## Daphnia magna 14-3-3 protein zeta/delta (APZ42_025063)

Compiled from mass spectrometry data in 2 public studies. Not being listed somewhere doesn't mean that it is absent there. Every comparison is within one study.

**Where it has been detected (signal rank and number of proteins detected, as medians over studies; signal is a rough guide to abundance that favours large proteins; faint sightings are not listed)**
gut; #69 of 5000 (1 study)
whole body; #79 of 4400 (1 study)
whole organism; #79 of 2300 (1 study)